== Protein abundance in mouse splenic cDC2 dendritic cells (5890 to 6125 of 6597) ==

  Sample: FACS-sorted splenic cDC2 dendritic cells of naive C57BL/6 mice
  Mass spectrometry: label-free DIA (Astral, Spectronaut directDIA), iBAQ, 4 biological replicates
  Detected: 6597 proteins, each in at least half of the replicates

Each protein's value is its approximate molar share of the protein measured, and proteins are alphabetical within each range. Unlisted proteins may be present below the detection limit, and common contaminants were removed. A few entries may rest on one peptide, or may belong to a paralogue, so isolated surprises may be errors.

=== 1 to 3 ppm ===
  A2m
  Aars2
  Abcg2
  Adnp2
  Aff1
  Aff4
  Agap1
  Aldh5a1
  Alkbh7
  Als2
  Ankib1
  Arhgap11a
  Arhgap22
  Arl4c
  Asb15
  Asb3
  Asxl2
  Atad5
  Atf6b
  Atg101
  Atg2b
  Atg4a
  Atraid
  Bcl9
  Cables2
  Cacng5
  Camlg
  Castor1
  Ccdc126
  Ccdc61
  Ccdc71
  Ccdc81
  Ccl21a
  Cd209d
  Cd302
  Cebpe
  Cep44
  Cep76
  Clk2
  Cnep1r1
  Cnih1
  Cnnm4
  Coa5
  Coq4
  Cry1
  Ctsl
  Cttnbp2nl
  Dap
  Dclre1c
  Echdc2
  Eeig1
  Eepd1
  Emilin1
  Entpd6
  Epc2
  Epcam
  Eppk1
  Ercc5
  Fam136a
  Fbh1
  Fbxo30
  Fbxo33
  Fbxo42
  Fchsd1
  Gabarapl1
  Gabpb1
  Gas6
  Gid4
  Gimap3
  Glce
  Glrx
  Gna15
  Gpm6a
  Gpr180
  Gpr183
  Gramd2b
  Gtf3c6
  Gtpbp2
  H2-Q10
  Hdac8
  Hectd4
  Helz
  Icoslg
  Igh-VJ558
  Ighmbp2
  Il10rb
  Il17ra
  Il1rap
  Iqsec2
  Itih4
  Jaml
  Kat14
  Kctd21
  Kif22
  Kif23
  Klf4
  Klhl25
  Klhl6
  Klra2
  Kmt2c
  Kmt2e
  Lama2
  Madd
  Maob
  Map3k11
  Mbd4
  Mbip
  Mettl5
  Mfsd6
  Mga
  Mgme1
  Mllt10
  Mllt3
  Mrm3
  Mrps16
  Mthfr
  Mvb12b
  Naf1
  Nhsl2
  Notch2
  Nrgn
  Nrp1
  Nup42
  Nxpe4
  P01741 – Ig heavy chain V region
  P01750 – Ig heavy chain V region 102
  P03976 – Ig kappa chain V-II region 17S29.1
  Papolg
  Pde4dip
  Pigm
  Pigw
  Pir
  Plcd1
  Plcl1
  Plg
  Pltp
  Plxna1
  Pms1
  Poc1b
  Pole
  Polk
  Polr3h
  Prc1
  Ptpn3
  Rab11fip5
  Racgap1
  Rapgef2
  Rbfa
  Rc3h1
  Rest
  Rexo1
  Rft1
  Rfx2
  Rhag
  Rhoc
  Rilpl1
  Riok2
  Rlim
  Rnf130
  Samtor
  Scap
  Sell
  Senp6
  Septin5
  Serpina3k
  Sh3bgrl2
  Slc12a4
  Slc35c2
  Slc36a1
  Slc38a9
  Slc39a1
  Slc41a3
  Slc45a3
  Slc48a1
  Slco2a1
  Slirp
  Smpd1
  Snn
  Snrk
  Snx22
  Sos2
  Sostdc1
  Spata6
  Stard4
  Ston2
  Sugp2
  Svbp
  Taf1b
  Tagln3
  Tcf4
  Thnsl1
  Thnsl2
  Tjp1
  Tjp3
  Tle4
  Tmem131
  Tmem258
  Tmem69
  Tmem71
  Tmlhe
  Tnrc6a
  Topors
  Tpcn1
  Tprn
  Traf7
  Tram2
  Trdmt1
  Trim35
  Tstd3
  Tti1
  Tubb2b
  Tubgcp6
  Tusc3
  Ube2c
  Ube2v2
  Ubl3
  Ucp2
  Usp30
  Usp36
  Vnn1
  Vsig10
  Wdfy3
  Wdr20
  Wdsub1
  Wfs1
  Zdhhc21
  Zdhhc5
  Zdhhc7
  Zfp2
  Zfp36l1
  Znf106
  Znf276
  Znf629
  Znf639
  Znf654
  Znhit2